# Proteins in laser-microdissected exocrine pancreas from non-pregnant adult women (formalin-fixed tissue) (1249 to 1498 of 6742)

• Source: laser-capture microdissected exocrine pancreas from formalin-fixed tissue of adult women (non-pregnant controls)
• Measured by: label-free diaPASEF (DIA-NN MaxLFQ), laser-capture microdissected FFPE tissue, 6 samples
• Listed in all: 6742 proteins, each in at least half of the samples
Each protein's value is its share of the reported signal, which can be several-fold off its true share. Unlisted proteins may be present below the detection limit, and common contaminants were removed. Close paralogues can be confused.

rank	gene_name	description	abundance (%)
1249	ADD3	Gamma-adducin	0.012
1250	EIF2B5	Translation initiation factor eIF2B subunit epsilon	0.012
1251	SKIC2	Superkiller complex protein 2	0.012
1252	DPY30	Protein dpy-30 homolog	0.012
1253	EPCAM	Epithelial cell adhesion molecule	0.012
1254	C3	Complement C3	0.012
1255	SEPTIN11	Septin-11	0.012
1256	PREP	Prolyl endopeptidase	0.012
1257	PRKAA1	5'-AMP-activated protein kinase catalytic subunit alpha-1	0.012
1258	YBX3	Y-box-binding protein 3	0.012
1259	SNX5	Sorting nexin-5	0.012
1260	VWA5A	von Willebrand factor A domain-containing protein 5A	0.012
1261	RRAS	Ras-related protein R-Ras	0.012
1262	DKC1	H/ACA ribonucleoprotein complex subunit DKC1	0.012
1263	GSTM1	Glutathione S-transferase Mu 1	0.012
1264	NIPSNAP1	Protein NipSnap homolog 1	0.012
1265	FASN	Fatty acid synthase	0.012
1266	HPX	Hemopexin	0.012
1267	ALYREF	THO complex subunit 4	0.012
1268	SEL1L	Protein sel-1 homolog 1	0.012
1269	ACADSB	Short/branched chain specific acyl-CoA dehydrogenase, mitochondrial	0.012
1270	OXSR1	Serine/threonine-protein kinase OSR1	0.012
1271	DERL1	Derlin-1	0.012
1272	RCN1	Reticulocalbin-1	0.012
1273	SF3B1	Splicing factor 3B subunit 1	0.012
1274	COPZ1	Coatomer subunit zeta-1	0.012
1275	SRRM2	Serine/arginine repetitive matrix protein 2	0.012
1276	TF	Serotransferrin	0.012
1277	FTL	Ferritin light chain	0.012
1278	ME2	NAD-dependent malic enzyme, mitochondrial	0.012
1279	H1-10	Histone H1.10	0.012
1280	PCMT1	Protein-L-isoaspartate(D-aspartate) O-methyltransferase	0.012
1281	SCFD1	Sec1 family domain-containing protein 1	0.012
1282	CCAR2	Cell cycle and apoptosis regulator protein 2	0.012
1283	PFDN2	Prefoldin subunit 2	0.012
1284	USP7	Ubiquitin carboxyl-terminal hydrolase 7	0.012
1285	TJP1	Tight junction protein 1	0.012
1286	SEPTIN8	Septin-8	0.012
1287	COBLL1	Cordon-bleu protein-like 1	0.011
1288	ATP6V0A1	V-type proton ATPase 116 kDa subunit a 1	0.011
1289	PSMD13	26S proteasome non-ATPase regulatory subunit 13	0.011
1290	SSB	Lupus La protein	0.011
1291	CFTR	Cystic fibrosis transmembrane conductance regulator	0.011
1292	PSMD8	26S proteasome non-ATPase regulatory subunit 8	0.011
1293	NDUFB9	NADH dehydrogenase [ubiquinone] 1 beta subcomplex subunit 9	0.011
1294	NUDC	Nuclear migration protein nudC	0.011
1295	PAICS	Bifunctional phosphoribosylaminoimidazole carboxylase/phosphoribosylaminoimidazole succinocarboxamide synthetase	0.011
1296	PEPD	Xaa-Pro dipeptidase	0.011
1297	EMC1	ER membrane protein complex subunit 1	0.011
1298	DENR	Density-regulated protein	0.011
1299	ASL	Argininosuccinate lyase	0.011
1300	TMED1	Transmembrane emp24 domain-containing protein 1	0.011
1301	KCTD8	BTB/POZ domain-containing protein KCTD8	0.011
1302	ARHGDIB	Rho GDP-dissociation inhibitor 2	0.011
1303	ALDH16A1	Aldehyde dehydrogenase family 16 member A1	0.011
1304	ARL8B	ADP-ribosylation factor-like protein 8B	0.011
1305	AGR2	Anterior gradient protein 2 homolog	0.011
1306	COX6B1	Cytochrome c oxidase subunit 6B1	0.011
1307	TES	Testin	0.011
1308	TMOD3	Tropomodulin-3	0.011
1309	MANF	Mesencephalic astrocyte-derived neurotrophic factor	0.011
1310	MTARC2	Mitochondrial amidoxime reducing component 2	0.011
1311	RGN	Regucalcin	0.011
1312	PDCD10	Programmed cell death protein 10	0.011
1313	HNRNPA0	Heterogeneous nuclear ribonucleoprotein A0	0.011
1314	VASP	Vasodilator-stimulated phosphoprotein	0.011
1315	PSMD3	26S proteasome non-ATPase regulatory subunit 3	0.011
1316	SPR	Sepiapterin reductase	0.011
1317	EIF3J	Eukaryotic translation initiation factor 3 subunit J	0.011
1318	LAMTOR1	Ragulator complex protein LAMTOR1	0.011
1319	ERLIN2	Erlin-2	0.011
1320	CPVL	Probable serine carboxypeptidase CPVL	0.011
1321	FDPS	Farnesyl pyrophosphate synthase	0.011
1322	TGFBI	Transforming growth factor-beta-induced protein ig-h3	0.011
1323	MYG1	MYG1 exonuclease	0.011
1324	BAG6	Large proline-rich protein BAG6	0.011
1325	ERLEC1	Endoplasmic reticulum lectin 1	0.011
1326	SULT1A1	Sulfotransferase 1A1	0.011
1327	HEXB	Beta-hexosaminidase subunit beta	0.011
1328	USP5	Ubiquitin carboxyl-terminal hydrolase 5	0.011
1329	SAMM50	Sorting and assembly machinery component 50 homolog	0.011
1330	PPP3CA	Protein phosphatase 3 catalytic subunit alpha	0.011
1331	VPS29	Vacuolar protein sorting-associated protein 29	0.011
1332	CHCHD3	MICOS complex subunit MIC19	0.011
1333	ETFDH	Electron transfer flavoprotein-ubiquinone oxidoreductase, mitochondrial	0.011
1334	DCTN3	Dynactin subunit 3	0.011
1335	VAMP8	Vesicle-associated membrane protein 8	0.011
1336	HSPB6	Heat shock protein beta-6	0.011
1337	PLS3	Plastin-3	0.011
1338	VDAC3	Non-selective voltage-gated ion channel VDAC3	0.011
1339	AGPAT2	1-acyl-sn-glycerol-3-phosphate acyltransferase beta	0.011
1340	HNRNPUL1	Heterogeneous nuclear ribonucleoprotein U-like protein 1	0.011
1341	CBX3	Chromobox protein homolog 3	0.011
1342	CAST	Calpastatin	0.011
1343	TNS1	Tensin-1	0.011
1344	EPB41L1	Band 4.1-like protein 1	0.011
1345	RPRD1B	Regulation of nuclear pre-mRNA domain-containing protein 1B	0.011
1346	FAM3C	Protein FAM3C	0.011
1347	PUF60	Poly(U)-binding-splicing factor PUF60	0.011
1348	GNL1	Guanine nucleotide-binding protein-like 1	0.011
1349	ABCF1	ATP-binding cassette sub-family F member 1	0.011
1350	RRAS2	Ras-related protein R-Ras2	0.011
1351	DTNA	Dystrobrevin alpha	0.011
1352	SF3A1	Splicing factor 3A subunit 1	0.011
1353	ITGA6	Integrin alpha-6	0.011
1354	MTAP	S-methyl-5'-thioadenosine phosphorylase	0.011
1355	CPNE1	Copine-1	0.011
1356	SNX3	Sorting nexin-3	0.011
1357	REEP6	Receptor expression-enhancing protein 6	0.011
1358	GDI1	Rab GDP dissociation inhibitor alpha	0.011
1359	LRBA	Lipopolysaccharide-responsive and beige-like anchor protein	0.011
1360	ABI1	Abl interactor 1	0.011
1361	CAD	Multifunctional protein CAD	0.011
1362	S100A10	Protein S100-A10	0.011
1363	TJP2	Tight junction protein 2	0.011
1364	AFDN	Afadin	0.011
1365	LCLAT1	Lysocardiolipin acyltransferase 1	0.011
1366	RANGAP1	Ran GTPase-activating protein 1	0.011
1367	PSMC4	26S proteasome regulatory subunit 6B	0.011
1368	LMF2	Lipase maturation factor 2	0.011
1369	UROD	Uroporphyrinogen decarboxylase	0.011
1370	FAF2	FAS-associated factor 2	0.011
1371	ATP6V1E1	V-type proton ATPase subunit E 1	0.011
1372	MAGOH/MAGOHB	Protein mago nashi homolog	0.011
1373	WDR26	WD repeat-containing protein 26	0.011
1374	G6PD	Glucose-6-phosphate 1-dehydrogenase	0.011
1375	H1-5	Histone H1.5	0.011
1376	IPO4	Importin-4	0.011
1377	AIMP1	Aminoacyl tRNA synthase complex-interacting multifunctional protein 1	0.011
1378	RECQL	ATP-dependent DNA helicase Q1	0.011
1379	CUL4B	Cullin-4B	0.01
1380	CPA5	Carboxypeptidase A5	0.01
1381	CD2AP	CD2-associated protein	0.01
1382	NDUFA8	NADH dehydrogenase [ubiquinone] 1 alpha subcomplex subunit 8	0.01
1383	PNP	Purine nucleoside phosphorylase	0.01
1384	HK1	Hexokinase-1	0.01
1385	EHD1	EH domain-containing protein 1	0.01
1386	POF1B	Protein POF1B	0.01
1387	LIN7C	Protein lin-7 homolog C	0.01
1388	MECP2	Methyl-CpG-binding protein 2	0.01
1389	PEF1	Peflin	0.01
1390	C1QBP	Complement component 1 Q subcomponent-binding protein, mitochondrial	0.01
1391	HGD	Homogentisate 1,2-dioxygenase	0.01
1392	TIMM13	Mitochondrial import inner membrane translocase subunit Tim13	0.01
1393	AFG3L2	Mitochondrial inner membrane m-AAA protease component AFG3L2	0.01
1394	RDH14	Retinol dehydrogenase 14	0.01
1395	MCEE	Methylmalonyl-CoA epimerase, mitochondrial	0.01
1396	LIMA1	LIM domain and actin-binding protein 1	0.01
1397	QTRT1	Queuine tRNA-ribosyltransferase catalytic subunit 1	0.01
1398	RER1	Protein RER1	0.01
1399	HUWE1	E3 ubiquitin-protein ligase HUWE1	0.01
1400	SERPING1	Plasma protease C1 inhibitor	0.01
1401	BAX	Apoptosis regulator BAX	0.01
1402	RMDN3	Regulator of microtubule dynamics protein 3	0.01
1403	ILK	Scaffold protein ILK	0.01
1404	GNA11	Guanine nucleotide-binding protein subunit alpha-11	0.01
1405	LAD1	Ladinin-1	0.01
1406	NADK2	NAD kinase 2, mitochondrial	0.01
1407	SEC63	Translocation protein SEC63 homolog	0.01
1408	HNMT	Histamine N-methyltransferase	0.01
1409	NDUFA6	NADH dehydrogenase [ubiquinone] 1 alpha subcomplex subunit 6	0.01
1410	EIF4G2	Eukaryotic translation initiation factor 4 gamma 2	0.01
1411	FAHD2A	Oxaloacetate tautomerase FAHD2A, mitochondrial	0.01
1412	SCAMP2	Secretory carrier-associated membrane protein 2	0.01
1413	ARPIN	Arpin	0.01
1414	RPL36A	Large ribosomal subunit protein eL42	0.01
1415	TMEM167A	Protein kish-A	0.01
1416	NAA15	N-alpha-acetyltransferase 15, NatA auxiliary subunit	0.01
1417	COPS6	COP9 signalosome complex subunit 6	0.01
1418	MIA2	Melanoma inhibitory activity protein 2	0.01
1419	PCYT2	Ethanolamine-phosphate cytidylyltransferase	0.01
1420	EPS8L2	Epidermal growth factor receptor kinase substrate 8-like protein 2	0.01
1421	BZW2	eIF5-mimic protein 1	0.01
1422	NSFL1C	NSFL1 cofactor p47	0.01
1423	CNN3	Calponin-3	0.01
1424	SEC62	Translocation protein SEC62	0.01
1425	HACD3	Very-long-chain (3R)-3-hydroxyacyl-CoA dehydratase 3	0.01
1426	POR	NADPH--cytochrome P450 reductase	0.01
1427	F13A1	Coagulation factor XIII A chain	0.0099
1428	UPF1	Regulator of nonsense transcripts 1	0.0099
1429	PAXX	Protein PAXX	0.0099
1430	GRB2	Growth factor receptor-bound protein 2	0.0099
1431	PSMC6	26S proteasome regulatory subunit 10B	0.0099
1432	ARSA	Arylsulfatase A	0.0099
1433	MRPS34	Small ribosomal subunit protein mS34	0.0099
1434	RO60	RNA-binding protein RO60	0.0099
1435	TMX3	Protein disulfide-isomerase TMX3	0.0099
1436	PRXL2A	Peroxiredoxin-like 2A	0.0099
1437	F11R	Junctional adhesion molecule A	0.0099
1438	AP2B1	AP-2 complex subunit beta	0.0099
1439	SKIC8	Superkiller complex protein 8	0.0098
1440	AP3B1	AP-3 complex subunit beta-1	0.0098
1441	PKP3	Plakophilin-3	0.0098
1442	CPSF7	Cleavage and polyadenylation specificity factor subunit 7	0.0098
1443	SMC1A	Structural maintenance of chromosomes protein 1A	0.0098
1444	CCAR1	Cell division cycle and apoptosis regulator protein 1	0.0098
1445	ARFGEF3	Brefeldin A-inhibited guanine nucleotide-exchange protein 3	0.0098
1446	COL21A1	Collagen alpha-1(XXI) chain	0.0098
1447	ARHGEF7	Rho guanine nucleotide exchange factor 7	0.0098
1448	TOR1AIP1	Torsin-1A-interacting protein 1	0.0097
1449	CYRIB	CYFIP-related Rac1 interactor B	0.0097
1450	COL14A1	Collagen alpha-1(XIV) chain	0.0097
1451	ZNF22	Zinc finger protein 22	0.0097
1452	RDX	Radixin	0.0097
1453	TIMM9	Mitochondrial import inner membrane translocase subunit Tim9	0.0097
1454	NUDT5	ADP-sugar pyrophosphatase	0.0096
1455	PPIL1	Peptidyl-prolyl cis-trans isomerase-like 1	0.0096
1456	WDR77	Methylosome protein WDR77	0.0096
1457	GTF2I	General transcription factor II-I	0.0096
1458	TARDBP	TAR DNA-binding protein 43	0.0096
1459	ZNF207	BUB3-interacting and GLEBS motif-containing protein ZNF207	0.0096
1460	TBC1D24	TBC1 domain family member 24	0.0096
1461	RWDD1	RWD domain-containing protein 1	0.0096
1462	MAN1A1	Mannosyl-oligosaccharide 1,2-alpha-mannosidase IA	0.0096
1463	DEK	Protein DEK	0.0096
1464	SH3GLB2	Endophilin-B2	0.0096
1465	SH3BGRL2	SH3 domain-binding glutamic acid-rich-like protein 2	0.0096
1466	AIP	AH receptor-interacting protein	0.0096
1467	DSG2	Desmoglein-2	0.0096
1468	TM9SF3	Transmembrane 9 superfamily member 3	0.0096
1469	HGS	Hepatocyte growth factor-regulated tyrosine kinase substrate	0.0096
1470	RCC2	Protein RCC2	0.0096
1471	FUNDC2	FUN14 domain-containing protein 2	0.0095
1472	NAXE	NAD(P)H-hydrate epimerase	0.0095
1473	PSPC1	Paraspeckle component 1	0.0095
1474	CDC37	Hsp90 co-chaperone Cdc37	0.0095
1475	MT-CO1	Cytochrome c oxidase subunit 1	0.0094
1476	HMGB2	High mobility group protein B2	0.0094
1477	CSK	Tyrosine-protein kinase CSK	0.0094
1478	SCRN2	Secernin-2	0.0094
1479	SAP18	Histone deacetylase complex subunit SAP18	0.0094
1480	GCLC	Glutamate--cysteine ligase catalytic subunit	0.0094
1481	AGO1	Protein argonaute-1	0.0093
1482	WBP2	WW domain-binding protein 2	0.0093
1483	FN3K	Fructosamine-3-kinase	0.0093
1484	ARPC5L	Actin-related protein 2/3 complex subunit 5-like protein	0.0093
1485	PDCD5	Programmed cell death protein 5	0.0093
1486	NDUFB8	NADH dehydrogenase [ubiquinone] 1 beta subcomplex subunit 8, mitochondrial	0.0093
1487	XPO7	Exportin-7	0.0093
1488	STRAP	Serine-threonine kinase receptor-associated protein	0.0093
1489	EPB41L4B	Band 4.1-like protein 4B	0.0093
1490	ALAD	Delta-aminolevulinic acid dehydratase	0.0093
1491	NCEH1	Neutral cholesterol ester hydrolase 1	0.0093
1492	FLOT1	Flotillin-1	0.0093
1493	IARS2	Isoleucine--tRNA ligase, mitochondrial	0.0092
1494	GRPEL1	GrpE protein homolog 1, mitochondrial	0.0092
1495	DNM1L	Dynamin-1-like protein	0.0092
1496	CRK	Adapter molecule crk	0.0092
1497	RAB5B	Ras-related protein Rab-5B	0.0092
1498	TMED5	Transmembrane emp24 domain-containing protein 5	0.0092